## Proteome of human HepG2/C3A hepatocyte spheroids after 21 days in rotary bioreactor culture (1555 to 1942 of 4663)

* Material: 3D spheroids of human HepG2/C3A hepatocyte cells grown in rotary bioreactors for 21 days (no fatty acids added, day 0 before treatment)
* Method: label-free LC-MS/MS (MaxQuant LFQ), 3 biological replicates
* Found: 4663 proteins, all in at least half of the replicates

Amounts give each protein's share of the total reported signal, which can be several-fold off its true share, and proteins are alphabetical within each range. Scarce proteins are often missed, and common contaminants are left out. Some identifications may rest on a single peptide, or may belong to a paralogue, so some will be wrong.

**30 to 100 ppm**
* AACS, Acetoacetyl-CoA synthetase [Q86V21]
* AARS2, Alanine--tRNA ligase, mitochondrial [Q5JTZ9]
* AATF, Protein AATF [Q9NY61]
* ABCC2, ATP-binding cassette sub-family C member 2 [Q92887]
* ACADS, Short-chain specific acyl-CoA dehydrogenase, mitochondrial [P16219]
* ACBD3, Golgi resident protein GCP60 [Q9H3P7]
* ACTL6A, Actin-like protein 6A [O96019]
* ADAM10, Disintegrin and metalloproteinase domain-containing protein 10 [O14672]
* ADISSP, Adipose-secreted signaling protein [Q9GZN8]
* AGFG1, Arf-GAP domain and FG repeat-containing protein 1 [P52594]
* AGK, Acylglycerol kinase, mitochondrial [Q53H12]
* AGRN, Agrin [O00468]
* AIP, AH receptor-interacting protein [O00170]
* AK1, Adenylate kinase isoenzyme 1 [P00568]
* AKR1C2, Aldo-keto reductase family 1 member C2 [P52895]
* ALDH16A1, Aldehyde dehydrogenase family 16 member A1 [Q8IZ83]
* ANKHD1, Ankyrin repeat and KH domain-containing protein 1 [Q8IWZ3]
* ARF6, ADP-ribosylation factor 6 [P62330]
* ARFGAP1, ADP-ribosylation factor GTPase-activating protein 1 [Q8N6T3]
* ARFGAP2, ADP-ribosylation factor GTPase-activating protein 2 [Q8N6H7]
* ARFIP1, Arfaptin-1 [P53367]
* ARHGEF1, Rho guanine nucleotide exchange factor 1 [Q92888]
* ARL1, ADP-ribosylation factor-like protein 1 [P40616]
* ARPC1A, Actin-related protein 2/3 complex subunit 1A [Q92747]
* ARPC3, Actin-related protein 2/3 complex subunit 3 [O15145]
* ASAH1, Acid ceramidase [Q13510]
* ASL, Argininosuccinate lyase [P04424]
* ASNS, Asparagine synthetase [glutamine-hydrolyzing] [P08243]
* ASPSCR1, Tether containing UBX domain for GLUT4 [Q9BZE9]
* ASS1, Argininosuccinate synthase [P00966]
* ATAD1, Outer mitochondrial transmembrane helix translocase [Q8NBU5]
* ATG4B, Cysteine protease ATG4B [Q9Y4P1]
* ATL2, Atlastin-2 [Q8NHH9]
* ATP6V1C1, V-type proton ATPase subunit C 1 [P21283]
* ATP6V1G1, V-type proton ATPase subunit G 1 [O75348]
* BAZ1B, Tyrosine-protein kinase BAZ1B [Q9UIG0]
* BCAS2, Pre-mRNA-splicing factor SPF27 [O75934]
* BIRC6, Dual E2 ubiquitin-conjugating enzyme/E3 ubiquitin-protein ligase BIRC6 [Q9NR09]
* BLVRB, Flavin reductase (NADPH) [P30043]
* BMS1, Ribosome biogenesis protein BMS1 homolog [Q14692]
* BTF3L4, Transcription factor BTF3 homolog 4 [Q96K17]
* CAPNS1, Calpain small subunit 1 [P04632]
* CARM1, Histone-arginine methyltransferase CARM1 [Q86X55]
* CASP3, Caspase-3 [P42574]
* CCN2, CCN family member 2 [P29279]
* CDK11B, Cyclin-dependent kinase 11B [P21127]
* CDK5RAP3, CDK5 regulatory subunit-associated protein 3 [Q96JB5]
* CDK6, Cyclin-dependent kinase 6 [Q00534]
* CENPF, Centromere protein F [P49454]
* CENPV, Centromere protein V [Q7Z7K6]
* CHDH, Choline dehydrogenase, mitochondrial [Q8NE62]
* CHLSN, Protein cholesin [Q9BRJ6]
* CHMP1A, Charged multivesicular body protein 1a [Q9HD42]
* CIAO1, Probable cytosolic iron-sulfur protein assembly protein CIAO1 [O76071]
* CLPX, ATP-dependent clpX-like chaperone, mitochondrial [O76031]
* CMTR1, Cap-specific mRNA (nucleoside-2'-O-)-methyltransferase 1 [Q8N1G2]
* COA3, Cytochrome c oxidase assembly factor 3 homolog, mitochondrial [Q9Y2R0]
* COBLL1, Cordon-bleu protein-like 1 [Q53SF7]
* COG2, Conserved oligomeric Golgi complex subunit 2 [Q14746]
* COPS2, COP9 signalosome complex subunit 2 [P61201]
* CORO1B, Coronin-1B [Q9BR76]
* COX6B1, Cytochrome c oxidase subunit 6B1 [P14854]
* CPS1, Carbamoyl-phosphate synthase [ammonia], mitochondrial [P31327]
* CPSF1, Cleavage and polyadenylation specificity factor subunit 1 [Q10570]
* CPSF3, Cleavage and polyadenylation specificity factor subunit 3 [Q9UKF6]
* CPT2, Carnitine O-palmitoyltransferase 2, mitochondrial [P23786]
* CRK, Adapter molecule crk [P46108]
* CRYL1, Lambda-crystallin homolog [Q9Y2S2]
* CSTF2, Cleavage stimulation factor subunit 2 [P33240]
* CTSA, Lysosomal protective protein [P10619]
* CUL2, Cullin-2 [Q13617]
* CYFIP1, Cytoplasmic FMR1-interacting protein 1 [Q7L576]
* CYRIB, CYFIP-related Rac1 interactor B [Q9NUQ9]
* CZIB, CXXC motif containing zinc binding protein [Q9NWV4]
* DAG1, Dystroglycan 1 [Q14118]
* DAP3, Small ribosomal subunit protein mS29 [P51398]
* DBNL, Drebrin-like protein [Q9UJU6]
* DDAH2, Putative hydrolase DDAH2 [O95865]
* DDX39A, ATP-dependent RNA helicase DDX39A [O00148]
* DDX47, Probable ATP-dependent RNA helicase DDX47 [Q9H0S4]
* DECR1, 2,4-dienoyl-CoA reductase [(3E)-enoyl-CoA-producing], mitochondrial [Q16698]
* DENR, Density-regulated protein [O43583]
* DHFR, Dihydrofolate reductase [P00374]
* DHX16, Pre-mRNA-splicing factor ATP-dependent RNA helicase DHX16 [O60231]
* DHX38, Pre-mRNA-splicing factor ATP-dependent RNA helicase PRP16 [Q92620]
* DIP2B, Disco-interacting protein 2 homolog B [Q9P265]
* DNAJC10, DnaJ homolog subfamily C member 10 [Q8IXB1]
* DNAJC2, DnaJ homolog subfamily C member 2 [Q99543]
* DNAJC7, DnaJ homolog subfamily C member 7 [Q99615]
* DNAJC9, DnaJ homolog subfamily C member 9 [Q8WXX5]
* DNPEP, Aspartyl aminopeptidase [Q9ULA0]
* DNTTIP2, Deoxynucleotidyltransferase terminal-interacting protein 2 [Q5QJE6]
* DPM1, Dolichol-phosphate mannosyltransferase subunit 1 [O60762]
* DPY30, Protein dpy-30 homolog [Q9C005]
* DRG2, Developmentally-regulated GTP-binding protein 2 [P55039]
* ECHDC1, Ethylmalonyl-CoA decarboxylase [Q9NTX5]
* EHBP1, EH domain-binding protein 1 [Q8NDI1]
* EIF4A2, Eukaryotic initiation factor 4A-II [Q14240]
* ELOB, Elongin-B [Q15370]
* EMD, Emerin [P50402]
* EPHA2, Ephrin type-A receptor 2 [P29317]
* EPHX2, Bifunctional epoxide hydrolase 2 [P34913]
* EPS15L1, Epidermal growth factor receptor substrate 15-like 1 [Q9UBC2]
* ERGIC1, Endoplasmic reticulum-Golgi intermediate compartment protein 1 [Q969X5]
* ERLEC1, Endoplasmic reticulum lectin 1 [Q96DZ1]
* ERMP1, Endoplasmic reticulum metallopeptidase 1 [Q7Z2K6]
* EXOSC2, Exosome complex component RRP4 [Q13868]
* EXOSC3, Exosome complex component RRP40 [Q9NQT5]
* EXOSC6, Exosome complex component MTR3 [Q5RKV6]
* EXOSC7, Exosome complex component RRP42 [Q15024]
* FAHD1, Oxaloacetate tautomerase FAHD1, mitochondrial [Q6P587]
* FAM114A1, Protein NOXP20 [Q8IWE2]
* FAM169A, Soluble lamin-associated protein of 75 kDa [Q9Y6X4]
* FAM3C, Protein FAM3C [Q92520]
* FARP1, FERM, ARHGEF and pleckstrin domain-containing protein 1 [Q9Y4F1]
* FASTKD5, FAST kinase domain-containing protein 5, mitochondrial [Q7L8L6]
* FERMT2, Fermitin family homolog 2 [Q96AC1]
* FIP1L1, Pre-mRNA 3'-end-processing factor FIP1 [Q6UN15]
* FKBP10, Peptidyl-prolyl cis-trans isomerase FKBP10 [Q96AY3]
* FKBP2, Peptidyl-prolyl cis-trans isomerase FKBP2 [P26885]
* FTO, Alpha-ketoglutarate-dependent dioxygenase FTO [Q9C0B1]
* GADD45GIP1, Large ribosomal subunit protein mL64 [Q8TAE8]
* GALNT2, Polypeptide N-acetylgalactosaminyltransferase 2 [Q10471]
* GAR1, H/ACA ribonucleoprotein complex subunit 1 [Q9NY12]
* GBE1, 1,4-alpha-glucan-branching enzyme [Q04446]
* GGH, Gamma-glutamyl hydrolase [Q92820]
* GGT1, Glutathione hydrolase 1 proenzyme [P19440]
* GIGYF2, GRB10-interacting GYF protein 2 [Q6Y7W6]
* GMPPA, Mannose-1-phosphate guanylyltransferase regulatory subunit alpha [Q96IJ6]
* GNAI2, Guanine nucleotide-binding protein G(i) subunit alpha-2 [P04899]
* GNAS, Guanine nucleotide-binding protein G(s) subunit alpha isoforms short [P63092]
* GNS, N-acetylglucosamine-6-sulfatase [P15586]
* GOLGA4, Golgin subfamily A member 4 [Q13439]
* GOLIM4, Golgi integral membrane protein 4 [O00461]
* GPHN, Gephyrin [Q9NQX3]
* GPS1, COP9 signalosome complex subunit 1 [Q13098]
* GRB2, Growth factor receptor-bound protein 2 [P62993]
* GSTM3, Glutathione S-transferase Mu 3 [P21266]
* GTF3C1, General transcription factor 3C polypeptide 1 [Q12789]
* GTF3C3, General transcription factor 3C polypeptide 3 [Q9Y5Q9]
* HAGH, Hydroxyacylglutathione hydrolase, mitochondrial [Q16775]
* HBS1L, HBS1-like protein [Q9Y450]
* HEXB, Beta-hexosaminidase subunit beta [P07686]
* HEXIM1, Protein HEXIM1 [O94992]
* HINT2, Adenosine 5'-monophosphoramidase HINT2 [Q9BX68]
* HMGCL, Hydroxymethylglutaryl-CoA lyase, mitochondrial [P35914]
* HPRT1, Hypoxanthine-guanine phosphoribosyltransferase [P00492]
* HSBP1, Heat shock factor-binding protein 1 [O75506]
* HSPA14, Heat shock 70 kDa protein 14 [Q0VDF9]
* ILKAP, Integrin-linked kinase-associated serine/threonine phosphatase 2C [Q9H0C8]
* ISG15, Ubiquitin-like protein ISG15 [P05161]
* ISOC2, Isochorismatase domain-containing protein 2 [Q96AB3]
* ITGA1, Integrin alpha-1 [P56199]
* ITGA6, Integrin alpha-6 [P23229]
* IVD, Isovaleryl-CoA dehydrogenase, mitochondrial [P26440]
* KDM3B, Lysine-specific demethylase 3B [Q7LBC6]
* KIF11, Kinesin-like protein KIF11 [P52732]
* KIF21A, Kinesin-like protein KIF21A [Q7Z4S6]
* KIF4A, Chromosome-associated kinesin KIF4A [O95239]
* KPNA6, Importin subunit alpha-7 [O60684]
* LAD1, Ladinin-1 [O00515]
* LAMA5, Laminin subunit alpha-5 [O15230]
* LAMC1, Laminin subunit gamma-1 [P11047]
* LAMP2, Lysosome-associated membrane glycoprotein 2 [P13473]
* LBR, Delta(14)-sterol reductase LBR [Q14739]
* LEMD2, LEM domain-containing protein 2 [Q8NC56]
* LIG1, DNA ligase 1 [P18858]
* LPP, Lipoma-preferred partner [Q93052]
* LRP1, Prolow-density lipoprotein receptor-related protein 1 [Q07954]
* LRRFIP1, Leucine-rich repeat flightless-interacting protein 1 [Q32MZ4]
* LSM2, U6 snRNA-associated Sm-like protein LSm2 [Q9Y333]
* LSM8, U6 snRNA-associated Sm-like protein LSm8 [O95777]
* LUZP1, Leucine zipper protein 1 [Q86V48]
* LYPLA1, Acyl-protein thioesterase 1 [O75608]
* M6PR, Cation-dependent mannose-6-phosphate receptor [P20645]
* MAD2L1, Mitotic spindle assembly checkpoint protein MAD2A [Q13257]
* MAP2K2, Dual specificity mitogen-activated protein kinase kinase 2 [P36507]
* MAPRE2, Microtubule-associated protein RP/EB family member 2 [Q15555]
* MAT2A, S-adenosylmethionine synthase isoform type-2 [P31153]
* MAT2B, Methionine adenosyltransferase 2 subunit beta [Q9NZL9]
* MDC1, Mediator of DNA damage checkpoint protein 1 [Q14676]
* MGME1, Mitochondrial genome maintenance exonuclease 1 [Q9BQP7]
* MIA3, Transport and Golgi organization protein 1 homolog [Q5JRA6]
* MINPP1, Multiple inositol polyphosphate phosphatase 1 [Q9UNW1]
* MNAT1, CDK-activating kinase assembly factor MAT1 [P51948]
* MPC2, Mitochondrial pyruvate carrier 2 [O95563]
* MPI, Mannose-6-phosphate isomerase [P34949]
* MRE11, Double-strand break repair protein MRE11 [P49959]
* MRPL14, Large ribosomal subunit protein uL14m [Q6P1L8]
* MRPL17, Large ribosomal subunit protein bL17m [Q9NRX2]
* MRPL38, Large ribosomal subunit protein mL38 [Q96DV4]
* MRPL4, Large ribosomal subunit protein uL4m [Q9BYD3]
* MRPL43, Large ribosomal subunit protein mL43 [Q8N983]
* MRPL46, Large ribosomal subunit protein mL46 [Q9H2W6]
* MRPL49, Large ribosomal subunit protein mL49 [Q13405]
* MRPL50, Large ribosomal subunit protein mL50 [Q8N5N7]
* MRPS18B, Small ribosomal subunit protein mS40 [Q9Y676]
* MRPS23, Small ribosomal subunit protein mS23 [Q9Y3D9]
* MRPS25, Small ribosomal subunit protein mS25 [P82663]
* MRPS35, Small ribosomal subunit protein mS35 [P82673]
* MRPS9, Small ribosomal subunit protein uS9m [P82933]
* MTX1, Metaxin-1 [Q13505]
* MTX2, Metaxin-2 [O75431]
* MVP, Major vault protein [Q14764]
* MYCBP, c-Myc-binding protein [Q99417]
* MYO1C, Unconventional myosin-Ic [O00159]
* NAA10, N-alpha-acetyltransferase 10 [P41227]
* NAXE, NAD(P)H-hydrate epimerase [Q8NCW5]
* NCAPH, Condensin complex subunit 2 [Q15003]
* NCOA5, Nuclear receptor coactivator 5 [Q9HCD5]
* NCSTN, Nicastrin [Q92542]
* NDUFA13, NADH dehydrogenase [ubiquinone] 1 alpha subcomplex subunit 13 [Q9P0J0]
* NDUFA2, NADH dehydrogenase [ubiquinone] 1 alpha subcomplex subunit 2 [O43678]
* NDUFA8, NADH dehydrogenase [ubiquinone] 1 alpha subcomplex subunit 8 [P51970]
* NDUFB1, NADH dehydrogenase [ubiquinone] 1 beta subcomplex subunit 1 [O75438]
* NDUFB11, NADH dehydrogenase [ubiquinone] 1 beta subcomplex subunit 11, mitochondrial [Q9NX14]
* NDUFB4, NADH dehydrogenase [ubiquinone] 1 beta subcomplex subunit 4 [O95168]
* NDUFB6, NADH dehydrogenase [ubiquinone] 1 beta subcomplex subunit 6 [O95139]
* NELFA, Negative elongation factor A [Q9H3P2]
* NHLRC2, NHL repeat-containing protein 2 [Q8NBF2]
* NHP2, H/ACA ribonucleoprotein complex subunit 2 [Q9NX24]
* NIF3L1, NIF3-like protein 1 [Q9GZT8]
* NIT2, Omega-amidase NIT2 [Q9NQR4]
* NOP14, Nucleolar protein 14 [P78316]
* NQO2, Ribosyldihydronicotinamide dehydrogenase [quinone] [P16083]
* NT5DC1, 5'-nucleotidase domain-containing protein 1 [Q5TFE4]
* NUBP1, Cytosolic Fe-S cluster assembly factor NUBP1 [P53384]
* NUBP2, Cytosolic Fe-S cluster assembly factor NUBP2 [Q9Y5Y2]
* NUDCD1, NudC domain-containing protein 1 [Q96RS6]
* NUP107, Nuclear pore complex protein Nup107 [P57740]
* NUP43, Nucleoporin Nup43 [Q8NFH3]
* NUP54, Nucleoporin p54 [Q7Z3B4]
* NUP85, Nuclear pore complex protein Nup85 [Q9BW27]
* NUP88, Nuclear pore complex protein Nup88 [Q99567]
* NXF1, Nuclear RNA export factor 1 [Q9UBU9]
* PACSIN3, Protein kinase C and casein kinase substrate in neurons protein 3 [Q9UKS6]
* PAK1IP1, p21-activated protein kinase-interacting protein 1 [Q9NWT1]
* PAPOLA, Poly(A) polymerase alpha [P51003]
* PBRM1, Protein polybromo-1 [Q86U86]
* PCNP, PEST proteolytic signal-containing nuclear protein [Q8WW12]
* PDCD4, Programmed cell death protein 4 [Q53EL6]
* PDCL3, Phosducin-like protein 3 [Q9H2J4]
* PDE12, 2',5'-phosphodiesterase 12 [Q6L8Q7]
* PDS5B, Sister chromatid cohesion protein PDS5 homolog B [Q9NTI5]
* PFDN4, Prefoldin subunit 4 [Q9NQP4]
* PGM2, Phosphopentomutase [Q96G03]
* PIR, Pirin [O00625]
* PITHD1, PITH domain-containing protein 1 [Q9GZP4]
* PKLR, Pyruvate kinase PKLR [P30613]
* PLAA, Phospholipase A-2-activating protein [Q9Y263]
* POFUT1, GDP-fucose protein O-fucosyltransferase 1 [Q9H488]
* POLDIP2, Polymerase delta-interacting protein 2 [Q9Y2S7]
* POLDIP3, Polymerase delta-interacting protein 3 [Q9BY77]
* POLR1A, DNA-directed RNA polymerase I subunit RPA1 [O95602]
* POLR1C, DNA-directed RNA polymerases I and III subunit RPAC1 [O15160]
* POLR2E, DNA-directed RNA polymerases I, II, and III subunit RPABC1 [P19388]
* POLR2H, DNA-directed RNA polymerases I, II, and III subunit RPABC3 [P52434]
* PPA2, Inorganic pyrophosphatase 2, mitochondrial [Q9H2U2]
* PPIG, Peptidyl-prolyl cis-trans isomerase G [Q13427]
* PPP1R12A, Protein phosphatase 1 regulatory subunit 12A [O14974]
* PPP1R8, Nuclear inhibitor of protein phosphatase 1 [Q12972]
* PPP2R2A, Serine/threonine-protein phosphatase 2A 55 kDa regulatory subunit B alpha isoform [P63151]
* PPP4C, Serine/threonine-protein phosphatase 4 catalytic subunit [P60510]
* PRCC, Proline-rich protein PRCC [Q92733]
* PRKCA, Protein kinase C alpha type [P17252]
* PRPF4, U4/U6 small nuclear ribonucleoprotein Prp4 [O43172]
* PRPSAP1, Phosphoribosyl pyrophosphate synthase-associated protein 1 [Q14558]
* PRRC1, Protein PRRC1 [Q96M27]
* PRRC2A, Protein PRRC2A [P48634]
* PSIP1, PC4 and SFRS1-interacting protein [O75475]
* PSMD10, 26S proteasome non-ATPase regulatory subunit 10 [O75832]
* PSMD5, 26S proteasome non-ATPase regulatory subunit 5 [Q16401]
* PSMD9, 26S proteasome non-ATPase regulatory subunit 9 [O00233]
* PTGES2, Prostaglandin E synthase 2 [Q9H7Z7]
* PTPA, Serine/threonine-protein phosphatase 2A activator [Q15257]
* PTPN11, Tyrosine-protein phosphatase non-receptor type 11 [Q06124]
* PTRHD1, Putative peptidyl-tRNA hydrolase PTRHD1 [Q6GMV3]
* PUS1, Pseudouridylate synthase 1 homolog [Q9Y606]
* PUS7, Pseudouridylate synthase 7 homolog [Q96PZ0]
* PWP2, Periodic tryptophan protein 2 homolog [Q15269]
* QKI, KH domain-containing RNA-binding protein QKI [Q96PU8]
* RAB18, Ras-related protein Rab-18 [Q9NP72]
* RAB21, Ras-related protein Rab-21 [Q9UL25]
* RAB35, Ras-related protein Rab-35 [Q15286]
* RAD21, Double-strand-break repair protein rad21 homolog [O60216]
* RANBP3, Ran-binding protein 3 [Q9H6Z4]
* RBBP9, Serine hydrolase RBBP9 [O75884]
* RBM10, RNA-binding protein 10 [P98175]
* RBM17, Splicing factor 45 [Q96I25]
* RDH11, Retinol dehydrogenase 11 [Q8TC12]
* REEP5, Receptor expression-enhancing protein 5 [Q00765]
* REEP6, Receptor expression-enhancing protein 6 [Q96HR9]
* RER1, Protein RER1 [O15258]
* RFC5, Replication factor C subunit 5 [P40937]
* RIDA, 2-iminobutanoate/2-iminopropanoate deaminase [P52758]
* RNF114, E3 ubiquitin-protein ligase RNF114 [Q9Y508]
* RNF20, E3 ubiquitin-protein ligase BRE1A [Q5VTR2]
* RO60, RNA-binding protein RO60 [P10155]
* RPA2, Replication protein A 32 kDa subunit [P15927]
* RPA3, Replication protein A 14 kDa subunit [P35244]
* RPAP3, RNA polymerase II-associated protein 3 [Q9H6T3]
* RPS27L, Ribosomal protein eS27-like [Q71UM5]
* RPS29, Small ribosomal subunit protein uS14 [P62273]
* RRP1B, Ribosomal RNA processing protein 1 homolog B [Q14684]
* RRP9, U3 small nucleolar RNA-interacting protein 2 [O43818]
* S100A4, Protein S100-A4 [P26447]
* SAMHD1, Deoxynucleoside triphosphate triphosphohydrolase SAMHD1 [Q9Y3Z3]
* SAR1A, Small COPII coat GTPase SAR1A [Q9NR31]
* SCAMP2, Secretory carrier-associated membrane protein 2 [O15127]
* SCRN1, Secernin-1 [Q12765]
* SDC2, Syndecan-2 [P34741]
* SEC11C, Signal peptidase complex catalytic subunit SEC11C [Q9BY50]
* SEC16A, Protein transport protein Sec16A [O15027]
* SELENBP1, Methanethiol oxidase [Q13228]
* SERPINE1, Plasminogen activator inhibitor 1 [P05121]
* SF3B4, Splicing factor 3B subunit 4 [Q15427]
* SFXN3, Sideroflexin-3 [Q9BWM7]
* SH3BGRL3, SH3 domain-binding glutamic acid-rich-like protein 3 [Q9H299]
* SHMT1, Serine hydroxymethyltransferase, cytosolic [P34896]
* SHPK, Sedoheptulokinase [Q9UHJ6]
* SLC1A4, Neutral amino acid transporter A [P43007]
* SLK, STE20-like serine/threonine-protein kinase [Q9H2G2]
* SMARCA4, SWI/SNF-related matrix-associated actin-dependent regulator of chromatin subfamily A member 4 [P51532]
* SMARCA5, SWI/SNF-related matrix-associated actin-dependent regulator of chromatin subfamily A member 5 [O60264]
* SMARCC2, SWI/SNF complex subunit SMARCC2 [Q8TAQ2]
* SNRPB2, U2 small nuclear ribonucleoprotein B'' [P08579]
* SNRPC, U1 small nuclear ribonucleoprotein C [P09234]
* SNRPF, Small nuclear ribonucleoprotein F [P62306]
* SNX3, Sorting nexin-3 [O60493]
* SPCS3, Signal peptidase complex subunit 3 [P61009]
* SQLE, Squalene monooxygenase [Q14534]
* SRC, Proto-oncogene tyrosine-protein kinase Src [P12931]
* SRPRA, Signal recognition particle receptor subunit alpha [P08240]
* STARD10, START domain-containing protein 10 [Q9Y365]
* STAT3, Signal transducer and activator of transcription 3 [P40763]
* STIM1, Stromal interaction molecule 1 [Q13586]
* STOM, Stomatin [P27105]
* SUN2, SUN domain-containing protein 2 [Q9UH99]
* SUPV3L1, ATP-dependent RNA helicase SUPV3L1, mitochondrial [Q8IYB8]
* SYMPK, Symplekin [Q92797]
* SYNE1, Nesprin-1 [Q8NF91]
* TACO1, Translational activator of cytochrome c oxidase 1 [Q9BSH4]
* TES, Testin [Q9UGI8]
* TFB1M, Dimethyladenosine transferase 1, mitochondrial [Q8WVM0]
* TFG, Protein TFG [Q92734]
* TFPI, Tissue factor pathway inhibitor [P10646]
* THOC1, THO complex subunit 1 [Q96FV9]
* THOC2, THO complex subunit 2 [Q8NI27]
* THOC3, THO complex subunit 3 [Q96J01]
* THUMPD1, THUMP domain-containing protein 1 [Q9NXG2]
* TMA7, Translation machinery-associated protein 7 [Q9Y2S6]
* TMCO1, Calcium load-activated calcium channel [Q9UM00]
* TMEM97, Sigma intracellular receptor 2 [Q5BJF2]
* TOR1AIP1, Torsin-1A-interacting protein 1 [Q5JTV8]
* TPMT, Thiopurine S-methyltransferase [P51580]
* TRIM71, E3 ubiquitin-protein ligase TRIM71 [Q2Q1W2]
* TRIR, Telomerase RNA component interacting RNase [Q9BQ61]
* TRMT10C, tRNA methyltransferase 10 homolog C [Q7L0Y3]
* TRMT112, Multifunctional methyltransferase subunit TRM112-like protein [Q9UI30]
* TSNAX, Translin-associated protein X [Q99598]
* TSR1, Pre-rRNA-processing protein TSR1 homolog [Q2NL82]
* TTC1, Tetratricopeptide repeat protein 1 [Q99614]
* TXN2, Thioredoxin, mitochondrial [Q99757]
* UBE4B, Ubiquitin conjugation factor E4 B [O95155]
* UBFD1, Ubiquitin domain-containing protein UBFD1 [O14562]
* UBXN1, UBX domain-containing protein 1 [Q04323]
* UBXN4, UBX domain-containing protein 4 [Q92575]
* UFD1, Ubiquitin recognition factor in ER-associated degradation protein 1 [Q92890]
* UFM1, Ubiquitin-fold modifier 1 [P61960]
* UGT2A3, UDP-glucuronosyltransferase 2A3 [Q6UWM9]
* UHRF1, E3 ubiquitin-protein ligase UHRF1 [Q96T88]
* UROD, Uroporphyrinogen decarboxylase [P06132]
* UTP14A, U3 small nucleolar RNA-associated protein 14 homolog A [Q9BVJ6]
* UTP15, U3 small nucleolar RNA-associated protein 15 homolog [Q8TED0]
* VPS4A, Vacuolar protein sorting-associated protein 4A [Q9UN37]
* WAPL, Wings apart-like protein homolog [Q7Z5K2]
* WBP11, WW domain-binding protein 11 [Q9Y2W2]
* WDR18, WD repeat-containing protein 18 [Q9BV38]
* WDR55, WD repeat-containing protein 55 [Q9H6Y2]
* WDR75, WD repeat-containing protein 75 [Q8IWA0]
* XPO7, Exportin-7 [Q9UIA9]
* XYLB, Xylulose kinase [O75191]
* YME1L1, ATP-dependent zinc metalloprotease YME1L1 [Q96TA2]
* YTHDF3, YTH domain-containing family protein 3 [Q7Z739]
* ZC3H14, Zinc finger CCCH domain-containing protein 14 [Q6PJT7]
* ZNF207, BUB3-interacting and GLEBS motif-containing protein ZNF207 [O43670]
* ZNF326, DBIRD complex subunit ZNF326 [Q5BKZ1]
* ZYX, Zyxin [Q15942]